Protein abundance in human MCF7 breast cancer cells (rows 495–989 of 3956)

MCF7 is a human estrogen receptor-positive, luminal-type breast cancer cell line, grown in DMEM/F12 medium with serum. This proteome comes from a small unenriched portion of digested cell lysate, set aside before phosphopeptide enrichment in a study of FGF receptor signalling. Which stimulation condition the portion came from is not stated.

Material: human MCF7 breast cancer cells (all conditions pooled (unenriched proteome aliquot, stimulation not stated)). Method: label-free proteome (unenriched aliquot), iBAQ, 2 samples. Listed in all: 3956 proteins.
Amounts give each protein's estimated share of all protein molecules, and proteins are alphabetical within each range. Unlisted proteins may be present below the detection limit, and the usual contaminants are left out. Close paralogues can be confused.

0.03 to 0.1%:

| gene | protein name |
| --- | --- |
| ACADVL | Very long-chain specific acyl-CoA dehydrogenase, mitochondrial |
| ACP1 | Low molecular weight phosphotyrosine protein phosphatase |
| AKR7A2 | Aflatoxin B1 aldehyde reductase member 2 |
| ALDH7A1 | Alpha-aminoadipic semialdehyde dehydrogenase |
| ATP5MK | ATP synthase F(0) complex subunit k, mitochondrial |
| BUB3 | Mitotic checkpoint protein BUB3 |
| C1QBP | Complement component 1 Q subcomponent-binding protein, mitochondrial |
| CAPZA2 | F-actin-capping protein subunit alpha-2 |
| CNDP2 | Cytosolic non-specific dipeptidase |
| CRABP1 | Cellular retinoic acid-binding protein 1 |
| CRIP2 | Cysteine-rich protein 2 |
| CTTN | Src substrate cortactin |
| CUTA | Protein CutA |
| CYB5B | Cytochrome b5 type B |
| CYC1 | Cytochrome c1, heme protein, mitochondrial |
| CYRIB | CYFIP-related Rac1 interactor B |
| DCTN2 | Dynactin subunit 2 |
| DERL1 | Derlin-1 |
| DLST | Dihydrolipoyllysine-residue succinyltransferase component of 2-oxoglutarate dehydrogenase complex, mitochondrial |
| DNPH1 | 5-hydroxymethyl-dUMP N-hydrolase |
| DPP3 | Dipeptidyl peptidase 3 |
| EIF4A3 | Eukaryotic initiation factor 4A-III |
| ENOPH1 | Enolase-phosphatase E1 |
| ESYT1 | Extended synaptotagmin-1 |
| ETF1 | Eukaryotic peptide chain release factor subunit 1 |
| FABP5 | Fatty acid-binding protein 5 |
| GDI1 | Rab GDP dissociation inhibitor alpha |
| GET3 | ATPase GET3 |
| GLUD1/GLUD2 | Glutamate dehydrogenase 1, mitochondrial |
| GPD2 | Glycerol-3-phosphate dehydrogenase, mitochondrial |
| H3-7/H3-5/H3C15/… | Histone H3-7 |
| HACD3 | Very-long-chain (3R)-3-hydroxyacyl-CoA dehydratase 3 |
| HDAC2 | Histone deacetylase 2 |
| HNRNPH1 | Heterogeneous nuclear ribonucleoprotein H |
| HSP90AB2P | Putative heat shock protein HSP 90-beta 2 |
| HSPA4 | Heat shock 70 kDa protein 4 |
| HSPH1 | Heat shock protein 105 kDa |
| LAMP2 | Lysosome-associated membrane glycoprotein 2 |
| LAMTOR5 | Ragulator complex protein LAMTOR5 |
| LRPPRC | Leucine-rich PPR motif-containing protein, mitochondrial |
| LSM2 | U6 snRNA-associated Sm-like protein LSm2 |
| LSM8 | U6 snRNA-associated Sm-like protein LSm8 |
| LXN | Latexin |
| MAPRE1 | Microtubule-associated protein RP/EB family member 1 |
| MAT2A | S-adenosylmethionine synthase isoform type-2 |
| MTCH2 | Mitochondrial carrier homolog 2 |
| MTPN | Myotrophin |
| NAMPT | Nicotinamide phosphoribosyltransferase |
| NQO1 | NAD(P)H dehydrogenase [quinone] 1 |
| NUDT5 | ADP-sugar pyrophosphatase |
| PAK2 | Serine/threonine-protein kinase PAK 2 |
| PCMT1 | Protein-L-isoaspartate(D-aspartate) O-methyltransferase |
| PDCD5 | Programmed cell death protein 5 |
| PFDN2 | Prefoldin subunit 2 |
| PGLS | 6-phosphogluconolactonase |
| PLEC | Plectin |
| PLIN3 | Perilipin-3 |
| PPIC | Peptidyl-prolyl cis-trans isomerase C |
| PPP2CA/PPP2CB | Serine/threonine-protein phosphatase 2A catalytic subunit alpha isoform |
| PRPF19 | Pre-mRNA-processing factor 19 |
| PSMB7 | Proteasome subunit beta type-7 |
| PSMC3 | 26S proteasome regulatory subunit 6A |
| PSMC5 | 26S proteasome regulatory subunit 8 |
| PSMD13 | 26S proteasome non-ATPase regulatory subunit 13 |
| PSMD14 | 26S proteasome non-ATPase regulatory subunit 14 |
| PSMD4 | 26S proteasome non-ATPase regulatory subunit 4 |
| PSMD6 | 26S proteasome non-ATPase regulatory subunit 6 |
| PSME3 | Proteasome activator complex subunit 3 |
| PSPC1 | Paraspeckle component 1 |
| RALA | Ras-related protein Ral-A |
| RARS1 | Arginine--tRNA ligase, cytoplasmic |
| RPS29 | Small ribosomal subunit protein uS14 |
| RPS6 | Small ribosomal subunit protein eS6 |
| SEC11A | Signal peptidase complex catalytic subunit SEC11A |
| SH3BGRL3 | SH3 domain-binding glutamic acid-rich-like protein 3 |
| SKP1 | S-phase kinase-associated protein 1 |
| SLC25A1 | Tricarboxylate transport protein, mitochondrial |
| SPCS2 | Signal peptidase complex subunit 2 |
| SPCS3 | Signal peptidase complex subunit 3 |
| STRAP | Serine-threonine kinase receptor-associated protein |
| TMPO | Lamina-associated polypeptide 2, isoforms beta/gamma |
| UBB | Ubiquitin-60S ribosomal protein L40 |
| UBE2D3 | Ubiquitin-conjugating enzyme E2 D3 |
| USP5 | Ubiquitin carboxyl-terminal hydrolase 5 |
| VPS29 | Vacuolar protein sorting-associated protein 29 |
| WARS1 | Tryptophan--tRNA ligase, cytoplasmic |
| YWHAH | 14-3-3 protein eta |

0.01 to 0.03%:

| gene name | protein |
| --- | --- |
| ABCE1 | ATP-binding cassette sub-family E member 1 |
| ACAT1 | Acetyl-CoA acetyltransferase, mitochondrial |
| ACLY | ATP-citrate synthase |
| ACO2 | Aconitate hydratase, mitochondrial |
| ACOT13 | Acyl-coenzyme A thioesterase 13 |
| ACOT7 | Cytosolic acyl coenzyme A thioester hydrolase |
| ACTL6A | Actin-like protein 6A |
| ACTR1A | Alpha-centractin |
| ADH5 | Alcohol dehydrogenase class-3 |
| ADI1 | Acireductone dioxygenase |
| ADK | Adenosine kinase |
| AGR3 | Anterior gradient protein 3 |
| AHNAK | Neuroblast differentiation-associated protein AHNAK |
| AIMP1 | Aminoacyl tRNA synthase complex-interacting multifunctional protein 1 |
| AIMP2 | Aminoacyl tRNA synthase complex-interacting multifunctional protein 2 |
| AK2 | Adenylate kinase 2, mitochondrial |
| AK3 | GTP:AMP phosphotransferase AK3, mitochondrial |
| AKR1A1 | Aldo-keto reductase family 1 member A1 |
| ALDH18A1 | Delta-1-pyrroline-5-carboxylate synthase |
| ALDOC | Fructose-bisphosphate aldolase C |
| ALYREF | THO complex subunit 4 |
| ANXA2/ANXA2P2 | Annexin A2 |
| ANXA5 | Annexin A5 |
| AP1G1 | AP-1 complex subunit gamma-1 |
| AP1M2 | AP-1 complex subunit mu-2 |
| AP1S1 | AP-1 complex subunit sigma-1A |
| AP2A1 | AP-2 complex subunit alpha-1 |
| AP2B1 | AP-2 complex subunit beta |
| ARCN1 | Coatomer subunit delta |
| ARF5 | ADP-ribosylation factor 5 |
| ARHGAP1 | Rho GTPase-activating protein 1 |
| ARL1 | ADP-ribosylation factor-like protein 1 |
| ARPC1B | Actin-related protein 2/3 complex subunit 1B |
| ARPC3 | Actin-related protein 2/3 complex subunit 3 |
| ARPC5 | Actin-related protein 2/3 complex subunit 5 |
| ARPC5L | Actin-related protein 2/3 complex subunit 5-like protein |
| ATG3 | Ubiquitin-like-conjugating enzyme ATG3 |
| ATL3 | Atlastin-3 |
| ATP1B1 | Sodium/potassium-transporting ATPase subunit beta-1 |
| ATP1B3 | Sodium/potassium-transporting ATPase subunit beta-3 |
| ATP2A2 | Sarcoplasmic/endoplasmic reticulum calcium ATPase 2 |
| ATP5MF | ATP synthase F(0) complex subunit f, mitochondrial |
| ATP5PB | ATP synthase peripheral stalk subunit b, mitochondrial |
| BAG6 | Large proline-rich protein BAG6 |
| BAX | Apoptosis regulator BAX |
| BID | BH3-interacting domain death agonist |
| BLVRA | Biliverdin reductase A |
| BTF3L4 | Transcription factor BTF3 homolog 4 |
| BZW1 | eIF5-mimic protein 2 |
| BZW2 | eIF5-mimic protein 1 |
| CAPG | Macrophage-capping protein |
| CAPRIN1 | Caprin-1 |
| CARM1 | Histone-arginine methyltransferase CARM1 |
| CCDC47 | PAT complex subunit CCDC47 |
| CD2AP | CD2-associated protein |
| CDC42 | Cell division control protein 42 homolog |
| CDH1 | Cadherin-1 |
| CDK1 | Cyclin-dependent kinase 1 |
| CDKN2AIPNL | CDKN2AIP N-terminal-like protein |
| CERS2 | Ceramide synthase 2 |
| CHMP1A | Charged multivesicular body protein 1a |
| CHMP2A | Charged multivesicular body protein 2a |
| CHMP4B | Charged multivesicular body protein 4b |
| CIRBP | Cold-inducible RNA-binding protein |
| CISD1 | CDGSH iron-sulfur domain-containing protein 1 |
| CISD2 | CDGSH iron-sulfur domain-containing protein 2 |
| CLIC4 | Chloride intracellular channel protein 4 |
| CLTA | Clathrin light chain A |
| CLTB | Clathrin light chain B |
| CMC1 | COX assembly mitochondrial protein homolog |
| CMPK1 | UMP-CMP kinase |
| COPA | Coatomer subunit alpha |
| COPB1 | Coatomer subunit beta |
| COPB2 | Coatomer subunit beta' |
| COPS2 | COP9 signalosome complex subunit 2 |
| COPS4 | COP9 signalosome complex subunit 4 |
| COPS5 | COP9 signalosome complex subunit 5 |
| COPS8 | COP9 signalosome complex subunit 8 |
| CORO1B | Coronin-1B |
| CPNE3 | Copine-3 |
| CPSF6 | Cleavage and polyadenylation specificity factor subunit 6 |
| CPT1A | Carnitine O-palmitoyltransferase 1, liver isoform |
| CSNK1A1 | Casein kinase I isoform alpha |
| CSNK2A1/CSNK2A3 | Casein kinase II subunit alpha |
| CSNK2B | Casein kinase II subunit beta |
| CTNNA1 | Catenin alpha-1 |
| CYB5R1 | NADH-cytochrome b5 reductase 1 |
| DARS2 | Aspartate--tRNA ligase, mitochondrial |
| DAZAP1 | DAZ-associated protein 1 |
| DCAF7 | DDB1- and CUL4-associated factor 7 |
| DCTPP1 | dCTP pyrophosphatase 1 |
| DCUN1D1 | DCN1-like protein 1 |
| DCXR | L-xylulose reductase |
| DDB1 | DNA damage-binding protein 1 |
| DDX39A | ATP-dependent RNA helicase DDX39A |
| DDX3X/DDX3Y | ATP-dependent RNA helicase DDX3X |
| DDX5 | Probable ATP-dependent RNA helicase DDX5 |
| DDX6 | Probable ATP-dependent RNA helicase DDX6 |
| DHRS7 | Dehydrogenase/reductase SDR family member 7 |
| DHX9 | ATP-dependent RNA helicase A |
| DIABLO | Diablo IAP-binding mitochondrial protein |
| DLD | Dihydrolipoyl dehydrogenase, mitochondrial |
| DNAJC8 | DnaJ homolog subfamily C member 8 |
| DNAJC9 | DnaJ homolog subfamily C member 9 |
| DNM2 | Dynamin-2 |
| DPY30 | Protein dpy-30 homolog |
| DSP | Desmoplakin |
| DTYMK | Thymidylate kinase |
| DUT | Deoxyuridine 5'-triphosphate nucleotidohydrolase, mitochondrial |
| DYNC1H1 | Cytoplasmic dynein 1 heavy chain 1 |
| EDF1 | Endothelial differentiation-related factor 1 |
| EEF1E1 | Eukaryotic translation elongation factor 1 epsilon-1 |
| EFHD2 | EF-hand domain-containing protein D2 |
| EFTUD2 | 116 kDa U5 small nuclear ribonucleoprotein component |
| EHD1 | EH domain-containing protein 1 |
| EIF2S1 | Eukaryotic translation initiation factor 2 subunit 1 |
| EIF2S2 | Eukaryotic translation initiation factor 2 subunit 2 |
| EIF3A | Eukaryotic translation initiation factor 3 subunit A |
| EIF3E | Eukaryotic translation initiation factor 3 subunit E |
| EIF3I | Eukaryotic translation initiation factor 3 subunit I |
| EIF3K | Eukaryotic translation initiation factor 3 subunit K |
| EIF3L | Eukaryotic translation initiation factor 3 subunit L |
| EIF3M | Eukaryotic translation initiation factor 3 subunit M |
| EIF4G1 | Eukaryotic translation initiation factor 4 gamma 1 |
| ELAVL1 | ELAV-like protein 1 |
| ELOB | Elongin-B |
| EMC4 | ER membrane protein complex subunit 4 |
| ENSA | Alpha-endosulfine |
| ENY2 | Transcription and mRNA export factor ENY2 |
| EPRS1 | Bifunctional glutamate/proline--tRNA ligase |
| ERGIC1 | Endoplasmic reticulum-Golgi intermediate compartment protein 1 |
| ERLIN2 | Erlin-2 |
| ERO1A | ERO1-like protein alpha |
| ERP44 | Endoplasmic reticulum resident protein 44 |
| ESD | S-formylglutathione hydrolase |
| FAM120A | Constitutive coactivator of PPAR-gamma-like protein 1 |
| FAM136A | Protein FAM136A |
| FAM162A | Protein FAM162A |
| FARSA | Phenylalanine--tRNA ligase alpha subunit |
| FARSB | Phenylalanine--tRNA ligase beta subunit |
| FEN1 | Flap endonuclease 1 |
| FH | Fumarate hydratase, mitochondrial |
| GALK1 | Galactokinase |
| GARS1 | Glycine--tRNA ligase |
| GART | Trifunctional purine biosynthetic protein adenosine-3 |
| GATD3 | Glutamine amidotransferase-like class 1 domain-containing protein 3, mitochondrial |
| GCSH | Glycine cleavage system H protein, mitochondrial |
| GFUS | GDP-L-fucose synthase |
| GGCT | Gamma-glutamylcyclotransferase |
| GGH | Gamma-glutamyl hydrolase |
| GIPC1 | PDZ domain-containing protein GIPC1 |
| GLOD4 | Glyoxalase domain-containing protein 4 |
| GLRX5 | Glutaredoxin-related protein 5, mitochondrial |
| GMFB | Glia maturation factor beta |
| GMPS | GMP synthase [glutamine-hydrolyzing] |
| GNAI3 | Guanine nucleotide-binding protein G(i) subunit alpha-3 |
| GNAS | Guanine nucleotide-binding protein G(s) subunit alpha isoforms short |
| GNPNAT1 | Glucosamine 6-phosphate N-acetyltransferase |
| GPD1L | Glycerol-3-phosphate dehydrogenase 1-like protein |
| GRHPR | Glyoxylate reductase/hydroxypyruvate reductase |
| GRPEL1 | GrpE protein homolog 1, mitochondrial |
| GSPT1 | Eukaryotic peptide chain release factor GTP-binding subunit ERF3A |
| GSS | Glutathione synthetase |
| GSTP1 | Glutathione S-transferase P |
| GSTZ1 | maleylacetoacetate isomerase |
| GTF2I | General transcription factor II-I |
| H1-10 | Histone H1.10 |
| HAT1 | Histone acetyltransferase type B catalytic subunit |
| HDDC2 | 5'-deoxynucleotidase HDDC2 |
| HEBP2 | Heme-binding protein 2 |
| HEXA | Beta-hexosaminidase subunit alpha |
| HEXB | Beta-hexosaminidase subunit beta |
| HIBADH | 3-hydroxyisobutyrate dehydrogenase, mitochondrial |
| HINT2 | Adenosine 5'-monophosphoramidase HINT2 |
| HNRNPA3 | Heterogeneous nuclear ribonucleoprotein A3 |
| HNRNPH3 | Heterogeneous nuclear ribonucleoprotein H3 |
| HNRNPL | Heterogeneous nuclear ribonucleoprotein L |
| HSD17B4 | Peroxisomal multifunctional enzyme type 2 |
| IARS1 | Isoleucine--tRNA ligase, cytoplasmic |
| IDH3A | Isocitrate dehydrogenase [NAD] subunit alpha, mitochondrial |
| IDI1 | Isopentenyl-diphosphate Delta-isomerase 1 |
| ILF3 | Interleukin enhancer-binding factor 3 |
| IMMT | MICOS complex subunit MIC60 |
| IPO4 | Importin-4 |
| IST1 | IST1 homolog |
| KHSRP | Far upstream element-binding protein 2 |
| KIF5B | Kinesin-1 heavy chain |
| KLC1 | Kinesin light chain 1 |
| KPNA2 | Importin subunit alpha-1 |
| KPNA6 | Importin subunit alpha-7 |
| KYNU | Kynureninase |
| LARS1 | Leucine--tRNA ligase, cytoplasmic |
| LDHB | L-lactate dehydrogenase B chain |
| LGALS3BP | Galectin-3-binding protein |
| LPCAT1 | Lysophosphatidylcholine acyltransferase 1 |
| LRRC47 | Leucine-rich repeat-containing protein 47 |
| LSM1 | U6 snRNA-associated Sm-like protein LSm1 |
| LTA4H | Leukotriene A-4 hydrolase |
| LYPLA1 | Acyl-protein thioesterase 1 |
| MAGOHB | Protein mago nashi homolog 2 |
| MAL2 | Protein MAL2 |
| MAP1LC3B/MAP1LC3B2/MAP1LC3A | Microtubule-associated protein 1 light chain 3 beta |
| MAP2K2 | Dual specificity mitogen-activated protein kinase kinase 2 |
| MARS1 | Methionine--tRNA ligase, cytoplasmic |
| MAT2B | Methionine adenosyltransferase 2 subunit beta |
| MCCC2 | Methylcrotonoyl-CoA carboxylase beta chain, mitochondrial |
| MCM2 | DNA replication licensing factor MCM2 |
| MCM3 | DNA replication licensing factor MCM3 |
| MCM5 | DNA replication licensing factor MCM5 |
| MCM7 | DNA replication licensing factor MCM7 |
| MCTS1 | Malignant T-cell-amplified sequence 1 |
| MESD | LRP chaperone MESD |
| MGMT | Methylated-DNA--protein-cysteine methyltransferase |
| MLEC | Malectin |
| MRPS23 | Small ribosomal subunit protein mS23 |
| MRPS25 | Small ribosomal subunit protein mS25 |
| MRPS33 | Small ribosomal subunit protein mS33 |
| MRPS34 | Small ribosomal subunit protein mS34 |
| MSI2 | RNA-binding protein Musashi homolog 2 |
| MYCBP | c-Myc-binding protein |
| MYDGF | Myeloid-derived growth factor |
| MYH14 | Myosin-14 |
| NAA50 | N-alpha-acetyltransferase 50 |
| NAGK | N-acetyl-D-glucosamine kinase |
| NANS | N-acetylneuraminate-9-phosphate synthase |
| NAP1L4 | Nucleosome assembly protein 1-like 4 |
| NAPA | Alpha-soluble NSF attachment protein |
| NDRG1 | Protein NDRG1 |
| NDUFA13 | NADH dehydrogenase [ubiquinone] 1 alpha subcomplex subunit 13 |
| NDUFA4 | Cytochrome c oxidase subunit NDUFA4 |
| NDUFA5 | NADH dehydrogenase [ubiquinone] 1 alpha subcomplex subunit 5 |
| NDUFA8 | NADH dehydrogenase [ubiquinone] 1 alpha subcomplex subunit 8 |
| NDUFAB1 | Acyl carrier protein, mitochondrial |
| NDUFB10 | NADH dehydrogenase [ubiquinone] 1 beta subcomplex subunit 10 |
| NDUFB4 | NADH dehydrogenase [ubiquinone] 1 beta subcomplex subunit 4 |
| NDUFB8 | NADH dehydrogenase [ubiquinone] 1 beta subcomplex subunit 8, mitochondrial |
| NEDD8 | Ubiquitin-like protein NEDD8 |
| NIBAN2 | Protein Niban 2 |
| NIPSNAP1 | Protein NipSnap homolog 1 |
| NIT2 | Omega-amidase NIT2 |
| NSUN2 | RNA cytosine C(5)-methyltransferase NSUN2 |
| NUDC | Nuclear migration protein nudC |
| NUDT1 | Oxidized purine nucleoside triphosphate hydrolase |
| OAT | Ornithine aminotransferase, mitochondrial |
| OSTC | Oligosaccharyltransferase complex subunit OSTC |
| PAFAH1B3 | Platelet-activating factor acetylhydrolase IB subunit alpha1 |
| PAPSS2 | Bifunctional 3'-phosphoadenosine 5'-phosphosulfate synthase 2 |
| PARD6B | Partitioning defective 6 homolog beta |
| PBDC1 | Protein PBDC1 |
| PCK2 | Phosphoenolpyruvate carboxykinase [GTP], mitochondrial |
| PDAP1 | 28 kDa heat- and acid-stable phosphoprotein |
| PDHB | Pyruvate dehydrogenase E1 component subunit beta, mitochondrial |
| PEF1 | Peflin |
| PFDN1 | Prefoldin subunit 1 |
| PHGDH | D-3-phosphoglycerate dehydrogenase |
| PHPT1 | 14 kDa phosphohistidine phosphatase |
| PMM2 | Phosphomannomutase 2 |
| PMVK | Phosphomevalonate kinase |
| PNPO | Pyridoxine-5'-phosphate oxidase |
| POLR2H | DNA-directed RNA polymerases I, II, and III subunit RPABC3 |
| POR | NADPH--cytochrome P450 reductase |
| PPA2 | Inorganic pyrophosphatase 2, mitochondrial |
| PPIL1 | Peptidyl-prolyl cis-trans isomerase-like 1 |
| PPP1R7 | Protein phosphatase 1 regulatory subunit 7 |
| PPP3R1 | Calcineurin subunit B type 1 |
| PPT1 | Palmitoyl-protein thioesterase 1 |
| PRKACA/PRKACB | cAMP-dependent protein kinase catalytic subunit alpha |
| PRKDC | DNA-dependent protein kinase catalytic subunit |
| PRMT1 | Protein arginine N-methyltransferase 1 |
| PRMT5 | Protein arginine N-methyltransferase 5 |
| PRPS2 | Ribose-phosphate pyrophosphokinase 2 |
| PRXL2A | Peroxiredoxin-like 2A |
| PSMA2 | Proteasome subunit alpha type-2 |
| PSMC1 | 26S proteasome regulatory subunit 4 |
| PSMC2 | 26S proteasome regulatory subunit 7 |
| PSMC6 | 26S proteasome regulatory subunit 10B |
| PSMD12 | 26S proteasome non-ATPase regulatory subunit 12 |
| PSMD2 | 26S proteasome non-ATPase regulatory subunit 2 |
| PSMD3 | 26S proteasome non-ATPase regulatory subunit 3 |
| PSMD7 | 26S proteasome non-ATPase regulatory subunit 7 |
| PSMD8 | 26S proteasome non-ATPase regulatory subunit 8 |
| PSMD9 | 26S proteasome non-ATPase regulatory subunit 9 |
| PSMG1 | Proteasome assembly chaperone 1 |
| PTGES2 | Prostaglandin E synthase 2 |
| PTGR1 | Prostaglandin reductase 1 |
| PTGR2 | Prostaglandin reductase 2 |
| PTPA | Serine/threonine-protein phosphatase 2A activator |
| PTPN1 | Tyrosine-protein phosphatase non-receptor type 1 |
| PTRH2 | Peptidyl-tRNA hydrolase 2, mitochondrial |
| PUF60 | Poly(U)-binding-splicing factor PUF60 |
| QARS1 | Glutamine--tRNA ligase |
| RAB14 | Ras-related protein Rab-14 |
| RAB18 | Ras-related protein Rab-18 |
| RAB1A | Ras-related protein Rab-1A |
| RAB21 | Ras-related protein Rab-21 |
| RALY | RNA-binding protein Raly |
| RAP2C | Ras-related protein Rap-2c |
| RBM39 | RNA-binding protein 39 |
| RBM4/RBM4B | RNA-binding protein 4 |
| RBM8A | RNA-binding protein 8A |
| RBX1 | E3 ubiquitin-protein ligase RBX1 |
| RCC1 | Regulator of chromosome condensation |
| RIDA | 2-iminobutanoate/2-iminopropanoate deaminase |
| RMDN1 | Regulator of microtubule dynamics protein 1 |
| RNH1 | Ribonuclease inhibitor |
| RNPEP | Aminopeptidase B |
| RPA3 | Replication protein A 14 kDa subunit |
| RPL32 | Large ribosomal subunit protein eL32 |
| RPS15 | Small ribosomal subunit protein uS19 |
| RPS6KB1 | Ribosomal protein S6 kinase beta-1 |
| S100A6 | Protein S100-A6 |
| S100P | Protein S100-P |
| SAE1 | SUMO-activating enzyme subunit 1 |
| SBDS | Ribosome maturation protein SBDS |
| SCOC | Short coiled-coil protein |
| SCP2 | Sterol carrier protein 2 |
| SCRN1 | Secernin-1 |
| SDHA | Succinate dehydrogenase [ubiquinone] flavoprotein subunit, mitochondrial |
| SEC13 | Protein SEC13 homolog |
| SELENBP1 | Methanethiol oxidase |
| SEPHS1 | Selenide, water dikinase 1 |
| SEPTIN9 | Septin-9 |
| SERBP1 | SERPINE1 mRNA-binding protein 1 |
| SERPINB1 | Leukocyte elastase inhibitor |
| SERPINB6 | Serpin B6 |
| SF3A2 | Splicing factor 3A subunit 2 |
| SF3B3 | Splicing factor 3B subunit 3 |
| SH3GLB2 | Endophilin-B2 |
| SHMT1 | Serine hydroxymethyltransferase, cytosolic |
| SKIC8 | Superkiller complex protein 8 |
| SLC1A5 | Neutral amino acid transporter B(0) |
| SLC25A10 | Mitochondrial dicarboxylate carrier |
| SLC25A11 | Mitochondrial 2-oxoglutarate/malate carrier protein |
| SLC25A6 | ADP/ATP translocase 3 |
| SLIRP | SRA stem-loop-interacting RNA-binding protein, mitochondrial |
| SND1 | Staphylococcal nuclease domain-containing protein 1 |
| SNRNP70 | U1 small nuclear ribonucleoprotein 70 kDa |
| SNRPA | U1 small nuclear ribonucleoprotein A |
| SNRPA1 | U2 small nuclear ribonucleoprotein A' |
| SNX12 | Sorting nexin-12 |
| SNX2 | Sorting nexin-2 |
| SNX3 | Sorting nexin-3 |
| SOD2 | Superoxide dismutase [Mn], mitochondrial |
| SORD | Sorbitol dehydrogenase |
| SPR | Sepiapterin reductase |
| SRI | Sorcin |
| SRP54 | Signal recognition particle subunit SRP54 |
| SRSF6 | Serine/arginine-rich splicing factor 6 |
| SSR1 | Translocon-associated protein subunit alpha |
| SSRP1 | FACT complex subunit SSRP1 |
| STARD10 | START domain-containing protein 10 |
| STOML2 | Stomatin-like protein 2, mitochondrial |
| STT3A | Dolichyl-diphosphooligosaccharide--protein glycosyltransferase subunit STT3A |
| STUB1 | E3 ubiquitin-protein ligase CHIP |
| SUCLG2 | Succinate--CoA ligase [GDP-forming] subunit beta, mitochondrial |
| SULT2B1 | Sulfotransferase 2B1 |
| SUMF2 | Inactive C-alpha-formylglycine-generating enzyme 2 |
| SUMO1 | Small ubiquitin-related modifier 1 |
| SYNJ2BP | Synaptojanin-2-binding protein |
| SYPL1 | Synaptophysin-like protein 1 |
| TARS1 | Threonine--tRNA ligase 1, cytoplasmic |
| TAX1BP3 | Tax1-binding protein 3 |
| TCEA1 | Transcription elongation factor A protein 1 |
| TFG | Protein TFG |
| THEM6 | Protein THEM6 |
| THOC3 | THO complex subunit 3 |
| TIMM13 | Mitochondrial import inner membrane translocase subunit Tim13 |
| TIMM50 | Mitochondrial import inner membrane translocase subunit TIM50 |
| TIMM8A | Mitochondrial import inner membrane translocase subunit Tim8 A |
| TKFC | Triokinase/FMN cyclase |
| TMED2 | Transmembrane emp24 domain-containing protein 2 |
| TMEM109 | Voltage-gated monoatomic cation channel TMEM109 |
| TMEM33 | Transmembrane protein 33 |
| TMOD3 | Tropomodulin-3 |
| TOMM40 | Mitochondrial import receptor subunit TOM40 homolog |
| TPM1 | Tropomyosin alpha-1 chain |
| TPM2 | Tropomyosin beta chain |
| TRIM25 | E3 ubiquitin/ISG15 ligase TRIM25 |
| TRMT112 | Multifunctional methyltransferase subunit TRM112-like protein |
| TSFM | Elongation factor Ts, mitochondrial |
| TSN | Translin |
| TXNDC12 | Thioredoxin domain-containing protein 12 |
| TXNL1 | Thioredoxin-like protein 1 |
| U2AF1/U2AF1L4 | Splicing factor U2AF 35 kDa subunit |
| UBA2 | SUMO-activating enzyme subunit 2 |
| UBE2G1 | Ubiquitin-conjugating enzyme E2 G1 |
| UBE2K | Ubiquitin-conjugating enzyme E2 K |
| UBE2L3 | Ubiquitin-conjugating enzyme E2 L3 |
| UBE2M | NEDD8-conjugating enzyme Ubc12 |
| UBE2V1 | Ubiquitin-conjugating enzyme E2 variant 1 |
| UBE2Z | Ubiquitin-conjugating enzyme E2 Z |
| UFD1 | Ubiquitin recognition factor in ER-associated degradation protein 1 |
| UGP2 | UTP--glucose-1-phosphate uridylyltransferase |
| UMPS | Uridine 5'-monophosphate synthase |
| UPF1 | Regulator of nonsense transcripts 1 |
| UQCR10 | Cytochrome b-c1 complex subunit 9 |
| URM1 | Ubiquitin-related modifier 1 |
| USP14 | Ubiquitin carboxyl-terminal hydrolase 14 |
| VARS1 | Valine--tRNA ligase |
| VAT1 | Synaptic vesicle membrane protein VAT-1 homolog |
| VBP1 | Prefoldin subunit 3 |
| VMP1 | Vacuole membrane protein 1 |
| VPS35 | Vacuolar protein sorting-associated protein 35 |
| VTA1 | Vacuolar protein sorting-associated protein VTA1 homolog |
| WDR77 | Methylosome protein WDR77 |
| XPO1 | Exportin-1 |
| YARS1 | Tyrosine--tRNA ligase, cytoplasmic |
| YBX3 | Y-box-binding protein 3 |